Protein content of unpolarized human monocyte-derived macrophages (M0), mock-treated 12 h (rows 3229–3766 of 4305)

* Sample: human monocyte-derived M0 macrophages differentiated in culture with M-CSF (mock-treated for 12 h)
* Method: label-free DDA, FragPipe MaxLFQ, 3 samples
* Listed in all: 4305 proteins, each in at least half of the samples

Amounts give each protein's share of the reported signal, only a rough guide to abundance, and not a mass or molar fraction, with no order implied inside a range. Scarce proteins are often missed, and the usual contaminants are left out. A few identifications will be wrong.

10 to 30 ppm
* L-aminoadipate-semialdehyde dehydrogenase-phosphopantetheinyl transferase (AASDHPPT)
* ATP-binding cassette sub-family B member 10, mitochondrial (ABCB10)
* ATP-binding cassette sub-family F member 2 (ABCF2)
* ATP-binding cassette sub-family F member 3 (ABCF3)
* 1-acylglycerol-3-phosphate O-acyltransferase ABHD5 (ABHD5)
* BRISC complex subunit Abraxas 2 (ABRAXAS2)
* 1-aminocyclopropane-1-carboxylate synthase-like protein 1 (ACCS)
* Acyl-coenzyme A thioesterase 11 (ACOT11)
* Acyl-coenzyme A thioesterase 8 (ACOT8)
* Acetyl-coenzyme A synthetase, cytoplasmic (ACSS2)
* Arf-GAP with dual PH domain-containing protein 1 (ADAP1)
* Adhesion G protein-coupled receptor E3 (ADGRE3)
* Glycogen debranching enzyme (AGL)
* Adenosylhomocysteinase 3 (AHCYL2)
* Axin interactor, dorsalization-associated protein (AIDA)
* A-kinase anchor protein 13 (AKAP13)
* A-kinase anchor protein 8 (AKAP8)
* A-kinase anchor protein 8-like (AKAP8L)
* Aldehyde dehydrogenase X, mitochondrial (ALDH1B1)
* GDP-Man:Man(3)GlcNAc(2)-PP-Dol alpha-1,2-mannosyltransferase (ALG11)
* Dol-P-Man:Man(5)GlcNAc(2)-PP-Dol alpha-1,3-mannosyltransferase (ALG3)
* Dolichyl pyrophosphate Man9GlcNAc2 alpha-1,3-glucosyltransferase (ALG6)
* Alpha-1,2-mannosyltransferase ALG9 (ALG9)
* Polyunsaturated fatty acid 5-lipoxygenase (ALOX5)
* E3 ubiquitin-protein ligase AMFR (AMFR)
* AMP deaminase 2 (AMPD2)
* Anaphase-promoting complex subunit 7 (ANAPC7)
* Ankyrin repeat and LEM domain-containing protein 2 (ANKLE2)
* Ankyrin repeat and MYND domain-containing protein 2 (ANKMY2)
* Ankyrin repeat domain-containing protein 13A (ANKRD13A)
* AP-1 complex-associated regulatory protein (AP1AR)
* AP-5 complex subunit beta-1 (AP5B1)
* AP-5 complex subunit zeta-1 (AP5Z1)
* DCC-interacting protein 13-beta (APPL2)
* Brefeldin A-inhibited guanine nucleotide-exchange protein 1 (ARFGEF1)
* ADP-ribosylation factor-related protein 1 (ARFRP1)
* Rho GTPase-activating protein 26 (ARHGAP26)
* Rho guanine nucleotide exchange factor 10-like protein (ARHGEF10L)
* Rho guanine nucleotide exchange factor 40 (ARHGEF40)
* ADP-ribosylation factor-like protein 2 (ARL2)
* ADP-ribosylation factor-like protein 3 (ARL3)
* Armadillo repeat-containing protein 1 (ARMC1)
* Armadillo repeat-containing protein 8 (ARMC8)
* Armadillo repeat-containing X-linked protein 3 (ARMCX3)
* Actin-related protein 2/3 complex subunit 1A (ARPC1A)
* Tether containing UBX domain for GLUT4 (ASPSCR1)
* Cysteine protease ATG4C (ATG4C)
* Autophagy-related protein 9A (ATG9A)
* Copper-transporting ATPase 1 (ATP7A)
* Beta-1,3-glucosyltransferase (B3GLCT)
* N-acetyllactosaminide beta-1,3-N-acetylglucosaminyltransferase 2 (B3GNT2)
* BRISC and BRCA1-A complex member 1 (BABAM1)
* BPTF-associated chromatin complex component 1 (BACC1)
* BAG family molecular chaperone regulator 1 (BAG1)
* Tyrosine-protein kinase BAZ1B (BAZ1B)
* BCAS3 microtubule associated cell migration factor (BCAS3)
* Branched-chain-amino-acid aminotransferase, mitochondrial (BCAT2)
* Bcl-2-like protein 1 (BCL2L1)
* Dehydrogenase/reductase SDR family member 6 (BDH2)
* Beclin-1 (BECN1)
* Ribosome biogenesis protein BMS1 homolog (BMS1)
* BLOC-1-related complex subunit 6 (BORCS6)
* Bromodomain-containing protein 4 (BRD4)
* Seipin (BSCL2)
* BSD domain-containing protein 1 (BSDC1)
* Protein BUD31 homolog (BUD31)
* Uncharacterized protein C11orf98 (C11orf98)
* Calcium/calmodulin-dependent protein kinase type II subunit gamma (CAMK2G)
* Calpain-7 (CAPN7)
* Caspase recruitment domain-containing protein 9 (CARD9)
* Caspase-7 (CASP7)
* Mitochondrial potassium channel (CCDC51)
* Cell cycle progression protein 1 (CCPG1)
* CMRF35-like molecule 1 (CD300LF)
* CDC42 small effector protein 2 (CDC42SE2)
* Cyclin-dependent kinase 5 (CDK5)
* CDKN2A-interacting protein (CDKN2AIP)
* Cilia- and flagella-associated protein 20 (CFAP20)
* Craniofacial development protein 1 (CFDP1)
* Small ribosomal subunit protein mS37 (CHCHD1)
* Charged multivesicular body protein 7 (CHMP7)
* Cytosolic iron-sulfur assembly component 2B (CIAO2B)
* Calcium and integrin-binding protein 1 (CIB1)
* Corepressor interacting with RBPJ 1 (CIR1)
* H(+)/Cl(-) exchange transporter 3 (CLCN3)
* Citramalyl-CoA lyase, mitochondrial (CLYBL)
* COX assembly mitochondrial protein homolog (CMC1)
* Chemerin-like receptor 1 (CMKLR1)
* Metal transporter CNNM3 (CNNM3)
* Metal transporter CNNM4 (CNNM4)
* CCR4-NOT transcription complex subunit 3 (CNOT3)
* Cytochrome c oxidase assembly factor 7 (COA7)
* Conserved oligomeric Golgi complex subunit 2 (COG2)
* Conserved oligomeric Golgi complex subunit 5 (COG5)
* Conserved oligomeric Golgi complex subunit 7 (COG7)
* Ubiquinone biosynthesis monooxygenase COQ6, mitochondrial (COQ6)
* Atypical kinase COQ8A, mitochondrial (COQ8A)
* Heme A synthase COX15 (COX15)
* Cytochrome c oxidase copper chaperone (COX17)
* Cytoplasmic polyadenylation element-binding protein 4 (CPEB4)
* Cleavage and polyadenylation specificity factor subunit 3 (CPSF3)
* Beta/gamma crystallin domain-containing protein 1 (CRYBG1)
* Granulocyte-macrophage colony-stimulating factor receptor subunit alpha (CSF2RA)
* Casein kinase I isoform gamma-1 (CSNK1G1)
* Cystatin-F (CST7)
* Cleavage stimulation factor subunit 3 (CSTF3)
* C-terminal-binding protein 2 (CTBP2)
* Transcriptional repressor CTCF (CTCF)
* RNA polymerase II subunit A C-terminal domain phosphatase (CTDP1)
* RNA polymerase-associated protein CTR9 homolog (CTR9)
* Cullin-4B (CUL4B)
* CWF19-like protein 1 (CWF19L1)
* Cytochrome b5 reductase 4 (CYB5R4)
* Cytochrome P450 1B1 (CYP1B1)
* CYFIP-related Rac1 interactor A (CYRIA)
* DDB1- and CUL4-associated factor 11 (DCAF11)
* DDB1- and CUL4-associated factor 7 (DCAF7)
* Dephospho-CoA kinase domain-containing protein (DCAKD)
* mRNA-decapping enzyme 1A (DCP1A)
* Dynactin subunit 6 (DCTN6)
* ATP-dependent RNA helicase DDX19A (DDX19A)
* ATP-dependent RNA helicase DDX24 (DDX24)
* Probable ATP-dependent RNA helicase DDX47 (DDX47)
* DENN domain-containing protein 1C (DENND1C)
* DENN domain-containing protein 4B (DENND4B)
* Derlin-2 (DERL2)
* Diacylglycerol O-acyltransferase 1 (DGAT1)
* ATP-dependent RNA helicase DHX30 (DHX30)
* Protein diaphanous homolog 2 (DIAPH2)
* Divergent protein kinase domain 2A (DIPK2A)
* Exosome complex exonuclease RRP44 (DIS3)
* DnaJ homolog subfamily B member 12 (DNAJB12)
* DnaJ homolog subfamily B member 6 (DNAJB6)
* DnaJ homolog subfamily C member 2 (DNAJC2)
* DnaJ homolog subfamily C member 9 (DNAJC9)
* Dedicator of cytokinesis protein 4 (DOCK4)
* Protein C-mannosyl-transferase DPY19L1 (DPY19L1)
* Protein Dr1 (DR1)
* Dysbindin (DTNBP1)
* Thymidylate kinase (DTYMK)
* Enoyl-CoA hydratase domain-containing protein 3, mitochondrial (ECHDC3)
* Enhancer of mRNA-decapping protein 3 (EDC3)
* ER degradation-enhancing alpha-mannosidase-like protein 3 (EDEM3)
* Protein EFR3 homolog A (EFR3A)
* EARP and GARP complex-interacting protein 1 (EIPR1)
* Zinc phosphodiesterase ELAC protein 2 (ELAC2)
* Very long chain fatty acid elongase 1 (ELOVL1)
* Very long chain fatty acid elongase 5 (ELOVL5)
* Ribosomal RNA small subunit methyltransferase NEP1 (EMG1)
* Endonuclease domain-containing 1 protein (ENDOD1)
* Exosome complex component CSL4 (EXOSC1)
* Exosome complex component RRP41 (EXOSC4)
* 40-kDa huntingtin-associated protein (F8A1)
* Protein NOXP20 (FAM114A1)
* Protein FAM177A1 (FAM177A1)
* Fatty acyl-CoA reductase 1 (FAR1)
* FAST kinase domain-containing protein 5, mitochondrial (FASTKD5)
* L-fucose kinase (FCSK)
* Flap endonuclease 1 (FEN1)
* FYVE, RhoGEF and PH domain-containing protein 4 (FGD4)
* Fibroleukin (FGL2)
* FH1/FH2 domain-containing protein 1 (FHOD1)
* Peptidyl-prolyl cis-trans isomerase FKBP1A (FKBP1A)
* pre-rRNA 2'-O-ribose RNA methyltransferase FTSJ3 (FTSJ3)
* RNA-binding protein FXR2 (FXR2)
* FYVE and coiled-coil domain-containing protein 1 (FYCO1)
* N-acetylgalactosamine kinase (GALK2)
* Transcriptional repressor p66-alpha (GATAD2A)
* Glutamine amidotransferase-like class 1 domain-containing protein 1 (GATD1)
* GRIP and coiled-coil domain-containing protein 1 (GCC1)
* Glutamate--cysteine ligase regulatory subunit (GCLM)
* Ganglioside-induced differentiation-associated protein 1 (GDAP1)
* GTPase IMAP family member 4 (GIMAP4)
* GTPase IMAP family member 5 (GIMAP5)
* ARF GTPase-activating protein GIT1 (GIT1)
* Glutaredoxin-1 (GLRX)
* GDP-mannose 4,6 dehydratase (GMDS)
* Guanine nucleotide-binding protein-like 3 (GNL3)
* Golgin subfamily A member 7 (GOLGA7)
* Golgi integral membrane protein 4 (GOLIM4)
* Protein GOLM2 (GOLM2)
* Golgi-associated PDZ and coiled-coil motif-containing protein (GOPC)
* Glypican-4 (GPC4)
* G-patch domain and KOW motifs-containing protein (GPKOW)
* G-protein coupled receptor 183 (GPR183)
* GRIP1-associated protein 1 (GRIPAP1)
* General transcription factor IIF subunit 2 (GTF2F2)
* Glycogen [starch] synthase, muscle (GYS1)
* 2-hydroxyacyl-CoA lyase 1 (HACL1)
* Histidine--tRNA ligase, mitochondrial (HARS2)
* HCLS1-associated protein X-1 (HAX1)
* HBS1-like protein (HBS1L)
* Hydroxycarboxylic acid receptor 3 (HCAR3)
* 5'-deoxynucleotidase HDDC2 (HDDC2)
* HEAT repeat-containing protein 3 (HEATR3)
* E3 ubiquitin-protein ligase HECTD1 (HECTD1)
* Probable E3 ubiquitin-protein ligase HERC4 (HERC4)
* Heparan-alpha-glucosaminide N-acetyltransferase (HGSNAT)
* HLA class I histocompatibility antigen, alpha chain F (HLA-F)
* Homer protein homolog 3 (HOMER3)
* 3-keto-steroid reductase/17-beta-hydroxysteroid dehydrogenase 7 (HSD17B7)
* 3 beta-hydroxysteroid dehydrogenase type 7 (HSD3B7)
* Hsp70-binding protein 1 (HSPBP1)
* Isopentenyl-diphosphate Delta-isomerase 1 (IDI1)
* Iduronate 2-sulfatase (IDS)
* Immunoglobulin-binding protein 1 (IGBP1)
* IGF-like family receptor 1 (IGFLR1)
* Interleukin-1 receptor antagonist protein (IL1RN)
* Integrin-linked kinase-associated serine/threonine phosphatase 2C (ILKAP)
* Protein IMPACT (IMPACT)
* E3 ubiquitin-protein ligase Itchy homolog (ITCH)
* Integrin alpha-4 (ITGA4)
* Inositol 1,4,5-trisphosphate receptor-interacting protein (ITPRIP)
* Protein IWS1 homolog (IWS1)
* E3 ubiquitin-protein ligase KCMF1 (KCMF1)
* G protein-activated inward rectifier potassium channel 4 (KCNJ5)
* Lysine-specific histone demethylase 1A (KDM1A)
* KxDL motif-containing protein 1 (KXD1)
* Purine nucleoside phosphorylase LACC1 (LACC1)
* La-related protein 7 (LARP7)
* Lysocardiolipin acyltransferase 1 (LCLAT1)
* Inner nuclear membrane protein Man1 (LEMD3)
* DNA ligase 3 (LIG3)
* Leukocyte immunoglobulin-like receptor subfamily B member 5 (LILRB5)
* LIM domain kinase 1 (LIMK1)
* Lipopolysaccharide-responsive and beige-like anchor protein (LRBA)
* E3 ubiquitin-protein ligase LRSAM1 (LRSAM1)
* Large subunit GTPase 1 homolog (LSG1)
* Leukotriene B4 receptor 1 (LTB4R)
* Cell growth-regulating nucleolar protein (LYAR)
* Protein MAK16 homolog (MAK16)
* Mannosyl-oligosaccharide 1,2-alpha-mannosidase IB (MAN1A2)
* Dual specificity mitogen-activated protein kinase kinase 4 (MAP2K4)
* Mitogen-activated protein kinase kinase kinase kinase 4 (MAP4K4)
* Mitogen-activated protein kinase 9 (MAPK9)
* E3 ubiquitin-protein ligase MARCHF5 (MARCHF5)
* Megakaryocyte-associated tyrosine-protein kinase (MATK)
* Protein max (MAX)
* Methyl-CpG-binding domain protein 2 (MBD2)
* Malonyl-CoA-acyl carrier protein transacylase, mitochondrial (MCAT)
* Malignant T-cell-amplified sequence 1 (MCTS1)
* Calcium uniporter regulatory subunit MCUb, mitochondrial (MCUB)
* Protein MEMO1 (MEMO1)
* Mitofusin-1 (MFN1)
* Alpha-1,6-mannosyl-glycoprotein 2-beta-N-acetylglucosaminyltransferase (MGAT2)
* MICAL-like protein 1 (MICALL1)
* Calcium uptake protein 1, mitochondrial (MICU1)
* Mitochondrial dynamics protein MIEF1 (MIEF1)
* Allergin-1 (MILR1)
* Protein MIX23 (MIX23)
* Multimerin-1 (MMRN1)
* MMS19 nucleotide excision repair protein homolog (MMS19)
* Large ribosomal subunit protein uL11m (MRPL11)
* Large ribosomal subunit protein uL13m (MRPL13)
* Large ribosomal subunit protein uL18m (MRPL18)
* Large ribosomal subunit protein bL21m (MRPL21)
* Large ribosomal subunit protein uL24m (MRPL24)
* Large ribosomal subunit protein bL28m (MRPL28)
* Large ribosomal subunit protein mL37 (MRPL37)
* Large ribosomal subunit protein mL40 (MRPL40)
* Large ribosomal subunit protein mL45 (MRPL45)
* Small ribosomal subunit protein uS17m (MRPS17)
* Small ribosomal subunit protein uS2m (MRPS2)
* Small ribosomal subunit protein mS23 (MRPS23)
* Small ribosomal subunit protein uS3m (MRPS24)
* Small ribosomal subunit protein bS1m (MRPS28)
* Small ribosomal subunit protein mS34 (MRPS34)
* Small ribosomal subunit protein uS5m (MRPS5)
* Small ribosomal subunit protein uS9m (MRPS9)
* Ribosome-recycling factor, mitochondrial (MRRF)
* NADH-ubiquinone oxidoreductase chain 5 (MT-ND5)
* Translation initiation factor IF-2, mitochondrial (MTIF2)
* Phosphatidylinositol-3-phosphate phosphatase MTMR1 (MTMR1)
* Phosphatidylinositol-3,5-bisphosphate 3-phosphatase MTMR14 (MTMR14)
* Interferon-induced GTP-binding protein Mx2 (MX2)
* c-Myc-binding protein (MYCBP)
* N-acylethanolamine-hydrolyzing acid amidase (NAAA)
* Glutamine-dependent NAD(+) synthetase (NADSYN1)
* NEDD8-activating enzyme E1 regulatory subunit (NAE1)
* Baculoviral IAP repeat-containing protein 1 (NAIP)
* Asparaginyl-tRNA synthetase (NARS2)
* Nuclear receptor coactivator 5 (NCOA5)
* NADH dehydrogenase [ubiquinone] 1 alpha subcomplex subunit 6 (NDUFA6)
* Nectin-2 (NECTIN2)
* Sialidase-1 (NEU1)
* Sialidase-3 (NEU3)
* 60S ribosome subunit biogenesis protein NIP7 homolog (NIP7)
* Protein NipSnap homolog 1 (NIPSNAP1)
* Deaminated glutathione amidase (NIT1)
* NLR family CARD domain-containing protein 4 (NLRC4)
* NLR family member X1 (NLRX1)
* Nucleolar complex protein 3 homolog (NOC3L)
* Nucleolar protein 10 (NOL10)
* Nucleolar and coiled-body phosphoprotein 1 (NOLC1)
* Neurogenic locus notch homolog protein 2 (NOTCH2)
* Nardilysin (NRDC)
* NudC domain-containing protein 2 (NUDCD2)
* Acyl-coenzyme A diphosphatase NUDT19 (NUDT19)
* Nuclear pore complex protein Nup160 (NUP160)
* Nucleoporin Nup43 (NUP43)
* Nuclear pore complex protein Nup50 (NUP50)
* Nuclear pore complex protein Nup85 (NUP85)
* Esterase OVCA2 (OVCA2)
* Succinyl-CoA:3-ketoacid coenzyme A transferase 1, mitochondrial (OXCT1)
* Oxidation resistance protein 1 (OXR1)
* Proton-activated chloride channel (PACC1)
* Platelet-activating factor acetylhydrolase IB subunit alpha1 (PAFAH1B3)
* 4'-phosphopantetheine phosphatase (PANK4)
* Poly(A)-specific ribonuclease PARN (PARN)
* Protein polybromo-1 (PBRM1)
* Pericentriolar material 1 protein (PCM1)
* Prenylcysteine oxidase 1-like (PCYOX1L)
* Protein RRP5 homolog (PDCD11)
* Phosducin-like protein 3 (PDCL3)
* Plasmanylethanolamine desaturase 1 (PEDS1)
* Protein pelota homolog (PELO)
* Phosphoribosylformylglycinamidine synthase (PFAS)
* 6-phosphofructo-2-kinase/fructose-2,6-bisphosphatase 3 (PFKFB3)
* PHD finger-like domain-containing protein 5A (PHF5A)
* Phosphorylase b kinase regulatory subunit beta (PHKB)
* GPI ethanolamine phosphate transferase 2, catalytic subunit (PIGG)
* Phosphatidylinositol 3-kinase catalytic subunit type 3 (PIK3C3)
* Phosphoinositide 3-kinase regulatory subunit 4 (PIK3R4)
* Phosphatidylinositol 4-phosphate 5-kinase type-1 alpha (PIP5K1A)
* Phosphatidylserine decarboxylase proenzyme, mitochondrial (PISD)
* Cytosolic phospholipase A2 gamma (PLA2G4C)
* Pleckstrin homology domain-containing family M member 2 (PLEKHM2)
* Pyridoxine-5'-phosphate oxidase (PNPO)
* GDP-fucose protein O-fucosyltransferase 2 (POFUT2)
* Nuclear envelope pore membrane protein POM 121C (POM121C)
* Ribonucleases P/MRP protein subunit POP1 (POP1)
* Inositol hexakisphosphate and diphosphoinositol-pentakisphosphate kinase 2 (PPIP5K2)
* Protein phosphatase methylesterase 1 (PPME1)
* Protoporphyrinogen oxidase (PPOX)
* Nuclear inhibitor of protein phosphatase 1 (PPP1R8)
* Serine/threonine-protein phosphatase 2B catalytic subunit beta isoform (PPP3CB)
* Serine/threonine-protein phosphatase 4 regulatory subunit 1 (PPP4R1)
* Serine/threonine-protein phosphatase 4 regulatory subunit 2 (PPP4R2)
* Serine/threonine-protein phosphatase 6 regulatory subunit 3 (PPP6R3)
* PRA1 family protein 2 (PRAF2)
* 5'-AMP-activated protein kinase subunit beta-1 (PRKAB1)
* U4/U6 small nuclear ribonucleoprotein Prp3 (PRPF3)
* Pre-mRNA-splicing factor 38A (PRPF38A)
* Phosphoribosyl pyrophosphate synthase-associated protein 1 (PRPSAP1)
* Protein PRRC2A (PRRC2A)
* Proline-serine-threonine phosphatase-interacting protein 2 (PSTPIP2)
* Platelet-activating factor receptor (PTAFR)
* Prostaglandin reductase 2 (PTGR2)
* Phosphatidylglycerophosphatase and protein-tyrosine phosphatase 1 (PTPMT1)
* Tyrosine-protein phosphatase non-receptor type 9 (PTPN9)
* Pseudouridine-5'-phosphatase (PUDP)
* Pumilio homolog 1 (PUM1)
* Pseudouridylate synthase 1 homolog (PUS1)
* Uncharacterized protein FLJ45252 (Q6ZSR9)
* Glutaminyl-peptide cyclotransferase-like protein (QPCTL)
* Ras-related protein Rab-34 (RAB34)
* Ras-related protein Rab-39A (RAB39A)
* Prenylated Rab acceptor protein 1 (RABAC1)
* Rab GTPase-binding effector protein 2 (RABEP2)
* Rab GTPase-activating protein 1 (RABGAP1)
* Rab5 GDP/GTP exchange factor (RABGEF1)
* Rab-like protein 3 (RABL3)
* Ral GTPase-activating protein subunit beta (RALGAPB)
* Ran-binding protein 10 (RANBP10)
* Probable arginine--tRNA ligase, mitochondrial (RARS2)
* RNA-binding protein 15 (RBM15)
* Pre-mRNA-splicing factor RBM22 (RBM22)
* RNA-binding protein 4 (RBM4)
* Regulator of chromosome condensation (RCC1)
* REST corepressor 1 (RCOR1)
* RELT-like protein 1 (RELL1)
* RalBP1-associated Eps domain-containing protein 1 (REPS1)
* Oligoribonuclease, mitochondrial (REXO2)
* Chaperone Ric-8A (RIC8A)
* GTP-binding protein Rit1 (RIT1)
* 2-5A-dependent ribonuclease (RNASEL)
* E3 ubiquitin ligase RNF121 (RNF121)
* E3 ubiquitin-protein ligase RNF126 (RNF126)
* E3 ubiquitin-protein ligase RNF170 (RNF170)
* Ribosome production factor 2 homolog (RPF2)
* Small ribosomal subunit protein eS28 (RPS28)
* Ribosomal RNA processing protein 1 homolog A (RRP1)
* Ribosomal RNA processing protein 1 homolog B (RRP1B)
* U3 small nucleolar RNA-interacting protein 2 (RRP9)
* RNA polymerase-associated protein RTF1 homolog (RTF1)
* Reticulon-1 (RTN1)
* RUS family member 1 (RUSF1)
* RWD domain-containing protein 1 (RWDD1)
* SAP30-binding protein (SAP30BP)
* Myotubularin-related protein 5 (SBF1)
* Splicing factor, arginine/serine-rich 19 (SCAF1)
* Protein SCAF11 (SCAF11)
* Scinderin (SCIN)
* Protein SCO2 homolog, mitochondrial (SCO2)
* Secernin-1 (SCRN1)
* SCY1-like protein 2 (SCYL2)
* Succinate dehydrogenase [ubiquinone] cytochrome b small subunit, mitochondrial (SDHD)
* Protein transport protein Sec24A (SEC24A)
* Protein transport protein Sec24B (SEC24B)
* Selenoprotein S (SELENOS)
* Serine incorporator 1 (SERINC1)
* Actin-histidine N-methyltransferase (SETD3)
* Splicing factor 3B subunit 4 (SF3B4)
* Splicing factor 3B subunit 5 (SF3B5)
* Serine/threonine-protein kinase Sgk3 (SGK3)
* Endophilin-B2 (SH3GLB2)
* SHC-transforming protein 1 (SHC1)
* Shiftless antiviral inhibitor of ribosomal frameshifting protein (SHFL)
* Leucine-rich repeat protein SHOC-2 (SHOC2)
* Nucleotide exchange factor SIL1 (SIL1)
* Paired amphipathic helix protein Sin3a (SIN3A)
* SLAIN motif-containing protein 2 (SLAIN2)
* Mitochondrial dicarboxylate carrier (SLC25A10)
* Electrogenic aspartate/glutamate antiporter SLC25A12, mitochondrial (SLC25A12)
* Mitochondrial outer membrane protein SLC25A46 (SLC25A46)
* Glucose-6-phosphate exchanger SLC37A4 (SLC37A4)
* Solute carrier family 38 member 10 (SLC38A10)
* Choline transporter-like protein 1 (SLC44A1)
* Solute carrier family 49 member 4 (SLC49A4)
* Solute carrier family 66 member 2 (SLC66A2)
* SRA stem-loop-interacting RNA-binding protein, mitochondrial (SLIRP)
* Stromal membrane-associated protein 2 (SMAP2)
* SWI/SNF-related matrix-associated actin-dependent regulator of chromatin subfamily E member 1 (SMARCE1)
* Structural maintenance of chromosomes flexible hinge domain-containing protein 1 (SMCHD1)
* Guanine nucleotide exchange protein SMCR8 (SMCR8)
* Survival of motor neuron-related-splicing factor 30 (SMNDC1)
* Sphingomyelin phosphodiesterase (SMPD1)
* NHP2-like protein 1 (SNU13)
* Sorting nexin-15 (SNX15)
* Sorting nexin-17 (SNX17)
* Sortilin (SORT1)
* Spermatogenesis-associated protein 20 (SPATA20)
* Cytospin-B (SPECC1)
* Spatacsin (SPG11)
* Mitochondrial inner membrane m-AAA protease component paraplegin (SPG7)
* Kunitz-type protease inhibitor 1 (SPINT1)
* Sepiapterin reductase (SPR)
* Polyprenal reductase (SRD5A3)
* Sorcin (SRI)
* Signal recognition particle 19 kDa protein (SRP19)
* Signal transducer and activator of transcription 5B (STAT5B)
* Double-stranded RNA-binding protein Staufen homolog 1 (STAU1)
* Starch-binding domain-containing protein 1 (STBD1)
* Serine/threonine-protein kinase 3 (STK3)
* Serine/threonine-protein kinase 38 (STK38)
* Striatin-3 (STRN3)
* Syntaxin-16 (STX16)
* Syntaxin-6 (STX6)
* SUN domain-containing protein 1 (SUN1)
* Transcription elongation factor SPT6 (SUPT6H)
* Symplekin (SYMPK)
* Synaptogyrin-1 (SYNGR1)
* Synaptojanin-1 (SYNJ1)
* TGF-beta-activated kinase 1 and MAP3K7-binding protein 1 (TAB1)
* Serine/threonine-protein kinase TAO1 (TAOK1)
* TBC1 domain family member 10B (TBC1D10B)
* TBC1 domain family member 13 (TBC1D13)
* TBC1 domain family member 17 (TBC1D17)
* TBC1 domain family member 2B (TBC1D2B)
* Tubulin-specific chaperone D (TBCD)
* Transducin beta-like protein 3 (TBL3)
* FAST kinase domain-containing protein 4 (TBRG4)
* Transcription elongation factor A protein 1 (TCEA1)
* Telomerase protein component 1 (TEP1)
* Telomeric repeat-binding factor 2-interacting protein 1 (TERF2IP)
* Testis-expressed protein 2 (TEX2)
* Transcription factor EB (TFEB)
* THO complex subunit 2 (THOC2)
* THO complex subunit 3 (THOC3)
* Nucleolysin TIAR (TIAL1)
* Mitochondrial import inner membrane translocase subunit Tim23 (TIMM23)
* Mitochondrial import inner membrane translocase subunit Tim8 B (TIMM8B)
* Metalloproteinase inhibitor 3 (TIMP3)
* Protein TMED8 (TMED8)
* Transmembrane protein 106A (TMEM106A)
* Transmembrane protein 115 (TMEM115)
* Transmembrane protein 160 (TMEM160)
* Protein kish-B (TMEM167B)
* Transmembrane protein 41B (TMEM41B)
* DGAT1/2-independent enzyme synthesizing storage lipids (TMEM68)
* TATA element modulatory factor (TMF1)
* Tumor necrosis factor receptor superfamily member 1B (TNFRSF1B)
* Two pore channel protein 2 (TPCN2)
* Thiamine pyrophosphokinase 1 (TPK1)
* TraB domain-containing protein (TRABD)
* Trafficking protein particle complex subunit 10 (TRAPPC10)
* Trafficking protein particle complex subunit 6A (TRAPPC6A)
* Tripartite motif-containing protein 14 (TRIM14)
* E3 ubiquitin-protein ligase TRIM32 (TRIM32)
* Triple functional domain protein (TRIO)
* E3 ubiquitin-protein ligase TRIP12 (TRIP12)
* Hamartin (TSC1)
* Tetraspanin-10 (TSPAN10)
* Tetraspanin-14 (TSPAN14)
* Tetratricopeptide repeat protein 38 (TTC38)
* Gamma-tubulin complex component 2 (TUBGCP2)
* Thioredoxin domain-containing protein 11 (TXNDC11)
* Thioredoxin-interacting protein (TXNIP)
* Non-receptor tyrosine-protein kinase TYK2 (TYK2)
* NEDD8-conjugating enzyme Ubc12 (UBE2M)
* Ubiquitin-conjugating enzyme E2 R2 (UBE2R2)
* Ubiquitin-protein ligase E3A (UBE3A)
* Ubiquitin-protein ligase E3C (UBE3C)
* Ubiquitin conjugation factor E4 A (UBE4A)
* Ubiquitin-fold modifier 1 (UFM1)
* Ubiquinol-cytochrome c reductase complex assembly factor 2 (UQCC2)
* Ubiquitin carboxyl-terminal hydrolase 10 (USP10)
* Ubiquitin carboxyl-terminal hydrolase 39 (USP39)
* Ubiquitin carboxyl-terminal hydrolase 4 (USP4)
* U3 small nucleolar RNA-associated protein 15 homolog (UTP15)
* U3 small nucleolar RNA-associated protein 18 homolog (UTP18)
* Vesicle-associated membrane protein 2 (VAMP2)
* Vacuolar ATPase assembly protein VMA22 (VMA22)
* Vacuolar protein sorting-associated protein 26B (VPS26B)
* Syndetin (VPS50)
* Vacuolar protein sorting-associated protein 51 homolog (VPS51)
* WD repeat-containing protein 18 (WDR18)
* WD repeat-containing protein 3 (WDR3)
* WD repeat-containing protein 36 (WDR36)
* WD repeat-containing protein 41 (WDR41)
* WD repeat-containing protein 43 (WDR43)
* WD repeat-containing protein 48 (WDR48)
* WD repeat-containing protein 55 (WDR55)
* Methylosome protein WDR77 (WDR77)
* Xaa-Pro aminopeptidase 3 (XPNPEP3)
* DNA repair protein XRCC1 (XRCC1)
* DNA repair protein XRCC4 (XRCC4)
* Protein YIPF6 (YIPF6)
* YTH domain-containing protein 1 (YTHDC1)
* YTH domain-containing family protein 2 (YTHDF2)
* Zinc finger CCCH domain-containing protein 4 (ZC3H4)
* Zinc finger CCHC domain-containing protein 8 (ZCCHC8)
* Palmitoyltransferase ZDHHC20 (ZDHHC20)
* Palmitoyltransferase ZDHHC5 (ZDHHC5)
* Zinc finger E-box-binding homeobox 2 (ZEB2)
* DBIRD complex subunit ZNF326 (ZNF326)
* Zinc finger protein 330 (ZNF330)
* Zinc finger Ran-binding domain-containing protein 2 (ZRANB2)